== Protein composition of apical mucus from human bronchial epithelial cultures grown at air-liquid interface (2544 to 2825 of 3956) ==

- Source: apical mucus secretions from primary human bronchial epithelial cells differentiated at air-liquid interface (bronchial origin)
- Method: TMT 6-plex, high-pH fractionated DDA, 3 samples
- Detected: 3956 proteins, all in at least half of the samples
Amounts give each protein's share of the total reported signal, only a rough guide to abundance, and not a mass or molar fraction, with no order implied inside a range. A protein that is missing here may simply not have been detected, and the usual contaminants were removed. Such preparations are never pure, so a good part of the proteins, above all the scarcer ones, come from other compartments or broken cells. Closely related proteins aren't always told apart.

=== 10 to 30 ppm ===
- AARSD1 Alanyl-tRNA editing protein Aarsd1
- ABCC1 Multidrug resistance-associated protein 1
- ADRM1 Proteasomal ubiquitin receptor ADRM1
- ARL15 ADP-ribosylation factor-like protein 15
- ASCC3 Activating signal cointegrator 1 complex subunit 3
- ASMTL Probable bifunctional dTTP/UTP pyrophosphatase/methyltransferase protein
- ATP9A Probable phospholipid-transporting ATPase IIA
- AVL9 Late secretory pathway protein AVL9 homolog
- B3GALT5 Beta-1,3-galactosyltransferase 5
- BPIFA2 BPI fold-containing family A member 2
- CCDC22 Coiled-coil domain-containing protein 22
- CCDC25 Coiled-coil domain-containing protein 25
- CCDC91 Coiled-coil domain-containing protein 91
- CDHR3 Cadherin-related family member 3
- CHERP Calcium homeostasis endoplasmic reticulum protein
- CLDN3 Claudin-3
- COL21A1 Collagen alpha-1(XXI) chain
- COPS7A COP9 signalosome complex subunit 7a
- DCAF8 DDB1- and CUL4-associated factor 8
- DNAJA4 DnaJ homolog subfamily A member 4
- DNAJC11 DnaJ homolog subfamily C member 11
- DYNC2H1 Cytoplasmic dynein 2 heavy chain 1
- EBP 3-beta-hydroxysteroid-Delta(8),Delta(7)-isomerase
- EIF2A Eukaryotic translation initiation factor 2A
- EPHA4 Ephrin type-A receptor 4
- FAM83A Protein FAM83A
- FAM83H Protein FAM83H
- FGD4 FYVE, RhoGEF and PH domain-containing protein 4
- FN3KRP Ketosamine-3-kinase
- FURIN Furin
- FYCO1 FYVE and coiled-coil domain-containing protein 1
- GALM Galactose mutarotase
- GGA1 ADP-ribosylation factor-binding protein GGA1
- GGT6 Glutathione hydrolase 6
- GNG10 Guanine nucleotide-binding protein G(I)/G(S)/G(O) subunit gamma-10
- GNPDA2 Glucosamine-6-phosphate deaminase 2
- GOLGB1 Golgin subfamily B member 1
- GOLPH3L Golgi phosphoprotein 3-like
- GPCPD1 Glycerophosphocholine phosphodiesterase GPCPD1
- GPD1 Glycerol-3-phosphate dehydrogenase [NAD(+)], cytoplasmic
- GPHN Gephyrin
- GPS1 COP9 signalosome complex subunit 1
- GYS1 Glycogen [starch] synthase, muscle
- HACD2 Very-long-chain (3R)-3-hydroxyacyl-CoA dehydratase 2
- HTATSF1 17S U2 SnRNP complex component HTATSF1
- IKBIP Inhibitor of nuclear factor kappa-B kinase-interacting protein
- IL13RA1 Interleukin-13 receptor subunit alpha-1
- IL1RL1 Interleukin-1 receptor-like 1
- ILVBL 2-hydroxyacyl-CoA lyase 2
- INPPL1 Phosphatidylinositol 3,4,5-trisphosphate 5-phosphatase 2
- ITGA6 Integrin alpha-6
- ITLN1 Intelectin-1
- KDSR 3-ketodihydrosphingosine reductase
- KLK6 Kallikrein-6
- KRIT1 Krev interaction trapped protein 1
- LAD1 Ladinin-1
- LRRC59 Leucine-rich repeat-containing protein 59
- MAPK13 Mitogen-activated protein kinase 13
- MAPKAPK2 MAP kinase-activated protein kinase 2
- MECP2 Methyl-CpG-binding protein 2
- MFSD10 Major facilitator superfamily domain-containing protein 10
- MRC2 C-type mannose receptor 2
- NDUFS8 NADH dehydrogenase [ubiquinone] iron-sulfur protein 8, mitochondrial
- NUDT2 Bis(5'-nucleosyl)-tetraphosphatase [asymmetrical]
- NUP155 Nuclear pore complex protein Nup155
- NUP54 Nucleoporin p54
- P4HA2 Prolyl 4-hydroxylase subunit alpha-2
- PAG1 Phosphoprotein associated with glycosphingolipid-enriched microdomains 1
- PANK4 4'-phosphopantetheine phosphatase
- PARP1 Poly [ADP-ribose] polymerase 1
- PARP14 Protein mono-ADP-ribosyltransferase PARP14
- PCDH7 Protocadherin-7
- PGP Glycerol-3-phosphate phosphatase
- PIN4 Peptidyl-prolyl cis-trans isomerase NIMA-interacting 4
- PIP4K2A Phosphatidylinositol 5-phosphate 4-kinase type-2 alpha
- PLXNB1 Plexin-B1
- PPP6R3 Serine/threonine-protein phosphatase 6 regulatory subunit 3
- PRPF40A Pre-mRNA-processing factor 40 homolog A
- RBM14 RNA-binding protein 14
- RBM4 RNA-binding protein 4
- RETSAT All-trans-retinol 13,14-reductase
- RIDA 2-iminobutanoate/2-iminopropanoate deaminase
- RPRD1B Regulation of nuclear pre-mRNA domain-containing protein 1B
- RPS15 Small ribosomal subunit protein uS19
- SAMM50 Sorting and assembly machinery component 50 homolog
- SCAMP4 Secretory carrier-associated membrane protein 4
- SEL1L Protein sel-1 homolog 1
- SLC26A2 Sulfate transporter
- SLC38A10 Solute carrier family 38 member 10
- SLCO4C1 Solute carrier organic anion transporter family member 4C1
- SON Protein SON
- SQSTM1 Sequestosome-1
- SRRM2 Serine/arginine repetitive matrix protein 2
- ST6GALNAC6 Alpha-N-acetylgalactosaminide alpha-2,6-sialyltransferase 6
- STXBP5 Syntaxin-binding protein 5
- TBC1D15 TBC1 domain family member 15
- TCERG1 Transcription elongation regulator 1
- TGFB1 Transforming growth factor beta-1 proprotein
- THAP4 Peroxynitrite isomerase THAP4
- TMEM165 Putative divalent cation/proton antiporter TMEM165
- TSGA10 Testis-specific gene 10 protein
- TSPAN6 Tetraspanin-6
- UCHL1 Ubiquitin carboxyl-terminal hydrolase isozyme L1
- UFD1 Ubiquitin recognition factor in ER-associated degradation protein 1
- UNC13B Protein unc-13 homolog B
- WIPF2 WAS/WASL-interacting protein family member 2
- XPO4 Exportin-4
- XRN2 5'-3' exoribonuclease 2
- XYLT2 Xylosyltransferase 2
- ZC3H15 Zinc finger CCCH domain-containing protein 15

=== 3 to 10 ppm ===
- ABCA12 Glucosylceramide transporter ABCA12
- ACACA Acetyl-CoA carboxylase 1
- ACADS Short-chain specific acyl-CoA dehydrogenase, mitochondrial
- ADO 2-aminoethanethiol dioxygenase
- ALPL Alkaline phosphatase, tissue-nonspecific isozyme
- AMPD3 AMP deaminase 3
- ANK3 Ankyrin-3
- ARHGEF7 Rho guanine nucleotide exchange factor 7
- ARMH3 Armadillo-like helical domain-containing protein 3
- ASNS Asparagine synthetase [glutamine-hydrolyzing]
- BCAT2 Branched-chain-amino-acid aminotransferase, mitochondrial
- BPHL Serine hydrolase BPHL
- BST2 Bone marrow stromal antigen 2
- C1QTNF5 Complement C1q tumor necrosis factor-related protein 5
- CARS2 Probable cysteine--tRNA ligase, mitochondrial
- CASP4 Caspase-4
- CD38 ADP-ribosyl cyclase/cyclic ADP-ribose hydrolase 1
- CEMIP2 Cell surface hyaluronidase CEMIP2
- CETN2 Centrin-2
- CHKB Choline/ethanolamine kinase
- CHMP4A Charged multivesicular body protein 4a
- CNPY3 Protein canopy homolog 3
- COBLL1 Cordon-bleu protein-like 1
- COL22A1 Collagen alpha-1(XXII) chain
- CRELD1 Protein disulfide isomerase CRELD1
- CRIM1 Cysteine-rich motor neuron 1 protein
- CTSF Cathepsin F
- CYBC1 Cytochrome b-245 chaperone 1
- DAPP1 Dual adapter for phosphotyrosine and 3-phosphotyrosine and 3-phosphoinositide
- DCPS m7GpppX diphosphatase
- DCTN4 Dynactin subunit 4
- DEK Protein DEK
- DNALI1 Axonemal dynein light intermediate polypeptide 1
- DOP1B Protein DOP1B
- DPM1 Dolichol-phosphate mannosyltransferase subunit 1
- DTYMK Thymidylate kinase
- EIF2B1 Translation initiation factor eIF2B subunit alpha
- EIF2B2 Translation initiation factor eIF2B subunit beta
- EMD Emerin
- ENPP3 Ectonucleotide pyrophosphatase/phosphodiesterase family member 3
- EPB41 Protein 4.1
- ERICH5 Glutamate-rich protein 5
- ESRP1 Epithelial splicing regulatory protein 1
- EXT2 Exostosin-2
- FAM98B Protein FAM98B
- FBLIM1 Filamin-binding LIM protein 1
- FLAD1 FAD synthase
- FNTA Protein farnesyltransferase/geranylgeranyltransferase type-1 subunit alpha
- GDPD3 Lysophospholipase D GDPD3
- GNL1 Guanine nucleotide-binding protein-like 1
- GOPC Golgi-associated PDZ and coiled-coil motif-containing protein
- GRIPAP1 GRIP1-associated protein 1
- HMGN2 Non-histone chromosomal protein HMG-17
- HOOK2 Protein Hook homolog 2
- HPGD 15-hydroxyprostaglandin dehydrogenase [NAD(+)]
- HPRT1 Hypoxanthine-guanine phosphoribosyltransferase
- HS6ST1 Heparan-sulfate 6-O-sulfotransferase 1
- HTT Huntingtin
- IDH3G Isocitrate dehydrogenase [NAD] subunit gamma, mitochondrial
- IFIT5 Interferon-induced protein with tetratricopeptide repeats 5
- IFT140 Intraflagellar transport protein 140 homolog
- IL36A Interleukin-36 alpha
- IMPA2 Inositol monophosphatase 2
- IRF3 Interferon regulatory factor 3
- IRF6 Interferon regulatory factor 6
- JPT2 Jupiter microtubule associated homolog 2
- KEAP1 Kelch-like ECH-associated protein 1
- KIF2A Kinesin-like protein KIF2A
- LAMA1 Laminin subunit alpha-1
- LBP Lipopolysaccharide-binding protein
- LLGL1 Lethal(2) giant larvae protein homolog 1
- LOC100847119 Ig-like domain-containing protein
- LRATD2 Protein LRATD2
- LUC7L3 Luc7-like protein 3
- LUM Lumican
- LY75 Lymphocyte antigen 75
- MAB21L4 Protein mab-21-like 4
- MAP7 Ensconsin
- MBP Myelin basic protein
- MIB1 E3 ubiquitin-protein ligase MIB1
- MICOS13 MICOS complex subunit MIC13
- MIEN1 Migration and invasion enhancer 1
- MMAB Corrinoid adenosyltransferase MMAB
- MMP12 Macrophage metalloelastase
- MON2 Protein MON2 homolog
- MOV10 Helicase MOV-10
- MTDH Protein LYRIC
- MTHFD1L Monofunctional C1-tetrahydrofolate synthase, mitochondrial
- MTMR1 Phosphatidylinositol-3-phosphate phosphatase MTMR1
- NBEA Neurobeachin
- NCK2 Cytoplasmic protein NCK2
- NHP2 H/ACA ribonucleoprotein complex subunit 2
- NT5E 5'-nucleotidase
- NUDT14 Uridine diphosphate glucose pyrophosphatase NUDT14
- NUDT19 Acyl-coenzyme A diphosphatase NUDT19
- OSCP1 Protein OSCP1
- OTULIN Ubiquitin thioesterase otulin
- OXCT1 Succinyl-CoA:3-ketoacid coenzyme A transferase 1, mitochondrial
- P3H1 Prolyl 3-hydroxylase 1
- PAIP1 Polyadenylate-binding protein-interacting protein 1
- PCDHGB6 Protocadherin gamma-B6
- PDCD5 Programmed cell death protein 5
- PEA15 Astrocytic phosphoprotein PEA-15
- PFDN2 Prefoldin subunit 2
- PHF5A PHD finger-like domain-containing protein 5A
- PI3 Elafin
- PIN1 Peptidyl-prolyl cis-trans isomerase NIMA-interacting 1
- PIP5K1A Phosphatidylinositol 4-phosphate 5-kinase type-1 alpha
- PIP5K1C Phosphatidylinositol 4-phosphate 5-kinase type-1 gamma
- PLEKHA1 Pleckstrin homology domain-containing family A member 1
- PMPCA Mitochondrial-processing peptidase subunit alpha
- POLR1C DNA-directed RNA polymerases I and III subunit RPAC1
- PPP1R16B Protein phosphatase 1 regulatory inhibitor subunit 16B
- PPP2R5D Serine/threonine-protein phosphatase 2A 56 kDa regulatory subunit delta isoform
- PPP3CC Serine/threonine-protein phosphatase 2B catalytic subunit gamma isoform
- PPP4R1 Serine/threonine-protein phosphatase 4 regulatory subunit 1
- PTER N-acetyltaurine hydrolase
- PTGES Prostaglandin E synthase
- PTK2B Protein-tyrosine kinase 2-beta
- PUDP Pseudouridine-5'-phosphatase
- PYCARD Apoptosis-associated speck-like protein containing a CARD
- QNG1 Queuosine 5'-phosphate N-glycosylase/hydrolase
- QPCT Glutaminyl-peptide cyclotransferase
- RABGGTB Geranylgeranyl transferase type-2 subunit beta
- RAE1 mRNA export factor RAE1
- RASA2 Ras GTPase-activating protein 2
- RBM47 RNA-binding protein 47
- RELCH RAB11-binding protein RELCH
- SBF1 Myotubularin-related protein 5
- SCCPDH Saccharopine dehydrogenase-like oxidoreductase
- SCRN2 Secernin-2
- SDF2 Stromal cell-derived factor 2
- SEC16A Protein transport protein Sec16A
- SEC24A Protein transport protein Sec24A
- SETD3 Actin-histidine N-methyltransferase
- SFXN3 Sideroflexin-3
- SHMT1 Serine hydroxymethyltransferase, cytosolic
- SLC13A2 Solute carrier family 13 member 2
- SLC15A1 Solute carrier family 15 member 1
- SLC25A10 Mitochondrial dicarboxylate carrier
- SNTB2 Beta-2-syntrophin
- SORBS3 Vinexin
- SPATA18 Mitochondria-eating protein
- SPOCK1 Testican-1
- SPOCK2 Testican-2
- SPRYD4 SPRY domain-containing protein 4
- STAM2 Signal transducing adapter molecule 2
- STAP2 Signal-transducing adaptor protein 2
- STAU1 Double-stranded RNA-binding protein Staufen homolog 1
- STK3 Serine/threonine-protein kinase 3
- SUOX Sulfite oxidase, mitochondrial
- TAP1 Antigen peptide transporter 1
- TBC1D9B TBC1 domain family member 9B
- TBK1 Serine/threonine-protein kinase TBK1
- TMEM109 Voltage-gated monoatomic cation channel TMEM109
- TMTC3 Protein O-mannosyl-transferase TMTC3
- TNK1 Non-receptor tyrosine-protein kinase TNK1
- TRA2A Transformer-2 protein homolog alpha
- TRIM21 E3 ubiquitin-protein ligase TRIM21
- TTC39C Tetratricopeptide repeat protein 39C
- UBA5 Ubiquitin-like modifier-activating enzyme 5
- UBE2L6 Ubiquitin/ISG15-conjugating enzyme E2 L6
- UBE3A Ubiquitin-protein ligase E3A
- VAV1 Proto-oncogene vav
- VPS18 Vacuolar protein sorting-associated protein 18 homolog
- VPS37A Vacuolar protein sorting-associated protein 37A
- VPS53 Vacuolar protein sorting-associated protein 53 homolog
- WDFY1 WD repeat and FYVE domain-containing protein 1
- WNK1 Serine/threonine-protein kinase WNK1
- YAP1 Transcriptional coactivator YAP1
- ZDHHC20 Palmitoyltransferase ZDHHC20
- ZFYVE19 Abscission/NoCut checkpoint regulator